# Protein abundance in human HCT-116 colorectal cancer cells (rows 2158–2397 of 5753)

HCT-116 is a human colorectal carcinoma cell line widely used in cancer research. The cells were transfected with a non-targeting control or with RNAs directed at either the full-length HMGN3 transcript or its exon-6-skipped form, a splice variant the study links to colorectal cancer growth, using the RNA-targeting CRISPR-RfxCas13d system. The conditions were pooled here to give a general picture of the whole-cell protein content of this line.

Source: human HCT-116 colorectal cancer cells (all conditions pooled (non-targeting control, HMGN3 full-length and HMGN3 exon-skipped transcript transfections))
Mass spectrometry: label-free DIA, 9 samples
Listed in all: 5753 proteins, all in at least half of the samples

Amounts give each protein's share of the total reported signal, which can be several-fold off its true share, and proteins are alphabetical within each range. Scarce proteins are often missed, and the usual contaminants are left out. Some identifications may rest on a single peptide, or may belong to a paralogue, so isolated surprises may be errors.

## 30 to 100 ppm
AATF, Protein AATF
ABI1, Abl interactor 1
ACTL6A, Actin-like protein 6A
ADAM17, Disintegrin and metalloproteinase domain-containing protein 17
AGPAT2, 1-acyl-sn-glycerol-3-phosphate acyltransferase beta
ALCAM, CD166 antigen
ALG1, Chitobiosyldiphosphodolichol beta-mannosyltransferase
ALG5, Dolichyl-phosphate beta-glucosyltransferase
AMDHD2, N-acetylglucosamine-6-phosphate deacetylase
ARFGAP1, ADP-ribosylation factor GTPase-activating protein 1
ARFGAP2, ADP-ribosylation factor GTPase-activating protein 2
ARHGAP17, Rho GTPase-activating protein 17
ATP2B1, Plasma membrane calcium-transporting ATPase 1
ATP6V0D1, V-type proton ATPase subunit d 1
BAIAP2L1, BAR/IMD domain-containing adapter protein 2-like 1
BCAT2, Branched-chain-amino-acid aminotransferase, mitochondrial
BUD13, BUD13 homolog
CAMK2D, Calcium/calmodulin-dependent protein kinase type II subunit delta
CAV2, Caveolin-2
CBX5, Chromobox protein homolog 5
CBX8, Chromobox protein homolog 8
CCDC12, Coiled-coil domain-containing protein 12
CCDC150, Coiled-coil domain-containing protein 150
CCS, Copper chaperone for superoxide dismutase
CD109, CD109 antigen
CD99, CD99 antigen
CDH1, Cadherin-1
CEBPZ, CCAAT/enhancer-binding protein zeta
CHAMP1, Chromosome alignment-maintaining phosphoprotein 1
COA7, Cytochrome c oxidase assembly factor 7
COPE, Coatomer subunit epsilon
COPS5, COP9 signalosome complex subunit 5
CREB1, Cyclic AMP-responsive element-binding protein 1
CRK, Adapter molecule crk
CTU2, Cytoplasmic tRNA 2-thiolation protein 2
CYBA, Cytochrome b-245 light chain
DCPS, m7GpppX diphosphatase
DDX20, Probable ATP-dependent RNA helicase DDX20
DDX41, Probable ATP-dependent RNA helicase DDX41
DHFR, Dihydrofolate reductase
DHX37, Probable ATP-dependent RNA helicase DHX37
DHX38, Pre-mRNA-splicing factor ATP-dependent RNA helicase PRP16
DLG1, Disks large homolog 1
DNAJC11, DnaJ homolog subfamily C member 11
DNAJC2, DnaJ homolog subfamily C member 2
DNPH1, 5-hydroxymethyl-dUMP N-hydrolase
DTD1, D-aminoacyl-tRNA deacylase 1
EHD2, EH domain-containing protein 2
EI24, Etoposide-induced protein 2.4 homolog
EIF2B1, Translation initiation factor eIF2B subunit alpha
EIF2B5, Translation initiation factor eIF2B subunit epsilon
EML2, Echinoderm microtubule-associated protein-like 2
ENY2, Transcription and mRNA export factor ENY2
EREG, Proepiregulin
ERLIN2, Erlin-2
ESRP2, Epithelial splicing regulatory protein 2
EXOSC9, Exosome complex component RRP45
FAM111B, Serine protease FAM111B
FUCA2, Plasma alpha-L-fucosidase
GADD45GIP1, Large ribosomal subunit protein mL64
GBA1, Lysosomal acid glucosylceramidase
GET4, Golgi to ER traffic protein 4 homolog
GFUS, GDP-L-fucose synthase
GMPPA, Mannose-1-phosphate guanylyltransferase regulatory subunit alpha
GNL2, Nucleolar GTP-binding protein 2
GOLM1, Golgi membrane protein 1
GPX1, Glutathione peroxidase 1
GTF3C1, General transcription factor 3C polypeptide 1
HACD3, Very-long-chain (3R)-3-hydroxyacyl-CoA dehydratase 3
HARS2, Histidine--tRNA ligase, mitochondrial
HEBP1, Heme-binding protein 1
HECTD1, E3 ubiquitin-protein ligase HECTD1
HGS, Hepatocyte growth factor-regulated tyrosine kinase substrate
HIP1, Huntingtin-interacting protein 1
HNRNPLL, Heterogeneous nuclear ribonucleoprotein L-like
HUWE1, E3 ubiquitin-protein ligase HUWE1
IGBP1, Immunoglobulin-binding protein 1
IPO9, Importin-9
IRF2BP2, Interferon regulatory factor 2-binding protein 2
ITPA, Inosine triphosphate pyrophosphatase
JMJD6, Bifunctional arginine demethylase and lysyl-hydroxylase JMJD6
KIF2A, Kinesin-like protein KIF2A
KIF4A, Chromosome-associated kinesin KIF4A
KIFBP, KIF-binding protein
KLHDC4, Kelch domain-containing protein 4
KPNA1, Importin subunit alpha-5
KPNA4, Importin subunit alpha-3
L3MBTL3, Lethal(3)malignant brain tumor-like protein 3
LAMC1, Laminin subunit gamma-1
LAMP2, Lysosome-associated membrane glycoprotein 2
LARP7, La-related protein 7
LARS2, Leucine--tRNA ligase, mitochondrial
LIG3, DNA ligase 3
MACF1
MAGED2, Melanoma-associated antigen D2
MAP2K1, Dual specificity mitogen-activated protein kinase kinase 1
MAP2K2, Dual specificity mitogen-activated protein kinase kinase 2
MAP2K3, Dual specificity mitogen-activated protein kinase kinase 3
MARK2, Serine/threonine-protein kinase MARK2
MCAM, Cell surface glycoprotein MUC18
MGAT2, Alpha-1,6-mannosyl-glycoprotein 2-beta-N-acetylglucosaminyltransferase
MGME1, Mitochondrial genome maintenance exonuclease 1
MIX23, Protein MIX23
MPHOSPH10, U3 small nucleolar ribonucleoprotein protein MPP10
MRI1, Methylthioribose-1-phosphate isomerase
MRPL2, Large ribosomal subunit protein uL2m
MRPL41, Large ribosomal subunit protein mL41
MRPS18B, Small ribosomal subunit protein mS40
MRPS33, Small ribosomal subunit protein mS33
MT-ND4, NADH-ubiquinone oxidoreductase chain 4
MTFP1, Mitochondrial fission process protein 1
MTX2, Metaxin-2
MYO1E, Unconventional myosin-Ie
NAA10, N-alpha-acetyltransferase 10
NAA25, N-alpha-acetyltransferase 25, NatB auxiliary subunit
NCAPD2, Condensin complex subunit 1
NCAPG, Condensin complex subunit 3
NCBP2, Nuclear cap-binding protein subunit 2
NCKAP1, Nck-associated protein 1
NELFA, Negative elongation factor A
NEMF, Ribosome quality control complex subunit NEMF
NLE1, Notchless protein homolog 1
NME7, Nucleoside diphosphate kinase homolog 7
NSA2, Ribosome biogenesis protein NSA2 homolog
NSUN4, 5-cytosine rRNA methyltransferase NSUN4
NUBP1, Cytosolic Fe-S cluster assembly factor NUBP1
NUDCD1, NudC domain-containing protein 1
NUSAP1, Nucleolar and spindle-associated protein 1
NUTF2, Nuclear transport factor 2
OSBP, Oxysterol-binding protein 1
PAK4, Serine/threonine-protein kinase PAK 4
PBRM1, Protein polybromo-1
PCCB, Propionyl-CoA carboxylase beta chain, mitochondrial
PCM1, Pericentriolar material 1 protein
PCYT1A, Choline-phosphate cytidylyltransferase A
PDF, Peptide deformylase, mitochondrial
PDXK, Pyridoxal kinase
PDXP, Chronophin
PHAX, Phosphorylated adapter RNA export protein
PITRM1, Presequence protease, mitochondrial
PLAA, Phospholipase A-2-activating protein
PLK1, Serine/threonine-protein kinase PLK1
POLD2, DNA polymerase delta subunit 2
POLR1A, DNA-directed RNA polymerase I subunit RPA1
POMP, Proteasome maturation protein
PPHLN1, Periphilin-1
PPIH, Peptidyl-prolyl cis-trans isomerase H
PPL, Periplakin
PPP2R2A, Serine/threonine-protein phosphatase 2A 55 kDa regulatory subunit B alpha isoform
PPP2R5D, Serine/threonine-protein phosphatase 2A 56 kDa regulatory subunit delta isoform
PRPF4, U4/U6 small nuclear ribonucleoprotein Prp4
PSME3IP1, PSME3-interacting protein
PSME4, Proteasome activator complex subunit 4
PTBP3, Polypyrimidine tract-binding protein 3
PTGES, Prostaglandin E synthase
PTPA, Serine/threonine-protein phosphatase 2A activator
PUM1, Pumilio homolog 1
PUM3, Pumilio homolog 3
PUS1, Pseudouridylate synthase 1 homolog
PUS7, Pseudouridylate synthase 7 homolog
QPCTL, Glutaminyl-peptide cyclotransferase-like protein
RAB25, Ras-related protein Rab-25
RAB33B, Ras-related protein Rab-33B
RAB35, Ras-related protein Rab-35
RAB5B, Ras-related protein Rab-5B
RAD21, Double-strand-break repair protein rad21 homolog
RB1, Retinoblastoma-associated protein
RBBP6, E3 ubiquitin-protein ligase RBBP6
RBM15, RNA-binding protein 15
RBM22, Pre-mRNA-splicing factor RBM22
RBM42, RNA-binding protein 42
RFC1, Replication factor C subunit 1
RHEB, GTP-binding protein Rheb
RMDN1, Regulator of microtubule dynamics protein 1
RNASEH2A, Ribonuclease H2 subunit A
RNF2, E3 ubiquitin-protein ligase RING2
RNF20, E3 ubiquitin-protein ligase BRE1A
RNF40, E3 ubiquitin-protein ligase BRE1B
RPE, Ribulose-phosphate 3-epimerase
RPF1, Ribosome production factor 1
RPS19BP1, Active regulator of SIRT1
RPS6KB1, Ribosomal protein S6 kinase beta-1
RRAS2, Ras-related protein R-Ras2
RSL24D1, Probable ribosome biogenesis protein RLP24
RSRC2, Arginine/serine-rich coiled-coil protein 2
RTF1, RNA polymerase-associated protein RTF1 homolog
SCAF1, Splicing factor, arginine/serine-rich 19
SCAMP2, Secretory carrier-associated membrane protein 2
SDAD1, Protein SDA1 homolog
SEC13, Protein SEC13 homolog
SH3KBP1, SH3 domain-containing kinase-binding protein 1
SLC12A2, Solute carrier family 12 member 2
SLC25A32, Solute carrier family 25 member 32
SLC27A4, Long-chain fatty acid transport protein 4
SLC39A11, Zinc transporter ZIP11
SLC4A1AP, Kanadaptin
SMN2
SMPD4, Sphingomyelin phosphodiesterase 4
SNAP29, Synaptosomal-associated protein 29
SPAG7, Sperm-associated antigen 7
SRSF10, Serine/arginine-rich splicing factor 10
STOM, Stomatin
STX3, Syntaxin-3
SUGP2, SURP and G-patch domain-containing protein 2
SURF1, Surfeit locus protein 1
TANK, TRAF family member-associated NF-kappa-B activator
TBC1D15, TBC1 domain family member 15
THOC6, THO complex subunit 6
TIMM21, Mitochondrial import inner membrane translocase subunit Tim21
TK1, Thymidine kinase, cytosolic
TKFC, Triokinase/FMN cyclase
TMED4, Transmembrane emp24 domain-containing protein 4
TMED5, Transmembrane emp24 domain-containing protein 5
TMEM214, Transmembrane protein 214
TMEM263, Transmembrane protein 263
TMEM97, Sigma intracellular receptor 2
TMOD2, Tropomodulin-2
TNFRSF10B, Tumor necrosis factor receptor superfamily member 10B
TNKS1BP1, 182 kDa tankyrase-1-binding protein
TOX4, TOX high mobility group box family member 4
TP53BP1, TP53-binding protein 1
TPM2, Tropomyosin beta chain
TPX2, Targeting protein for Xklp2
TRIP10, Cdc42-interacting protein 4
TTC4, Tetratricopeptide repeat protein 4
UBAP2, Ubiquitin-associated protein 2
UBE2H, Ubiquitin-conjugating enzyme E2 H
UBE2R2, Ubiquitin-conjugating enzyme E2 R2
UBR7, Putative E3 ubiquitin-protein ligase UBR7
UFC1, Ubiquitin-fold modifier-conjugating enzyme 1
UQCRQ, Cytochrome b-c1 complex subunit 8
UTP11, Probable U3 small nucleolar RNA-associated protein 11
UTP25, U3 small nucleolar RNA-associated protein 25 homolog
VIM, Vimentin
VIRMA, Protein virilizer homolog
VPS28, Vacuolar protein sorting-associated protein 28 homolog
XPNPEP1, Xaa-Pro aminopeptidase 1
XPNPEP3, Xaa-Pro aminopeptidase 3
YARS2, Tyrosine--tRNA ligase, mitochondrial
YIF1B, Protein YIF1B